Title: Vars2 (Valine--tRNA ligase, mitochondrial), Rattus norvegicus [Q6MG21]

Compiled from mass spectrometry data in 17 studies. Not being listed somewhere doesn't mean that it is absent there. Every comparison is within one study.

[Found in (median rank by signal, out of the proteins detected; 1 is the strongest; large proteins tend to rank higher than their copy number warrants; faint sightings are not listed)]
• frontal cortex: #2100 of 6700 (1 study)
• ovary: #1400 of 2400 (1 study)
• primitive heart tube: #2500 of 7100 (1 study)
• spinal cord: #2400 of 6000 (2 studies, 2300 to 2600)
• left ventricle: #2300 of 5400 (1 study)
• lateral septum: #2100 of 3800 (1 study)
• right ventricle: #2500 of 5300 (1 study)
• heart primordium: #2900 of 7200 (1 study)
• atrial cardiomyocytes: #2300 of 4400 (1 study)
• kidney: #3300 of 7600 (2 studies, 2800 to 3700)
• heart: #3200 of 6500 (2 studies, 2400 to 4000)
• right atrium: #3200 of 5700 (1 study)
• left atrium: #3400 of 5600 (1 study)
• cardiomyocytes: #3300 of 5500 (1 study)
• hippocampus: #4200 of 8000 (3 studies, 3700 to 4700)
• INS-1E cells: #5100 of 10000 (1 study)

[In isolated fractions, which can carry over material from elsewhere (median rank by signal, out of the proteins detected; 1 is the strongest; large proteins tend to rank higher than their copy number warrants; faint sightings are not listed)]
• frontal cortex, synaptosomes: #1500 of 6700 (1 study)

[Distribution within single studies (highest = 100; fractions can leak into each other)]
• left ventricle 100, right ventricle 91, right atrium 53, left atrium 37
• fractions of INS-1E cells: membranes 100, whole 37, nucleus 19

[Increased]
• 3 days of differentiation vs undifferentiated myoblasts [membrane-enriched fraction of rat L6 myoblast cell line differentiated into myotubes]: 1.3x (n=3)
• 7-day myotubes vs undifferentiated myoblasts [membrane-enriched fraction of rat L6 myoblast cell line differentiated into myotubes]: 1.4x (n=3)

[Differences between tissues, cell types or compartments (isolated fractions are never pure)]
• membrane fraction vs total lysate [Rattus norvegicus INS-1E cells]: 2.1x higher (n=3)
• nucleus vs total lysate [Rattus norvegicus INS-1E cells]: 2.1x lower (n=3)
• left atrium vs left ventricle [heart tissue of rats]: 2.5x lower (n=3)
• right atrium vs right ventricle [heart tissue of rats]: 1.7x lower (n=3)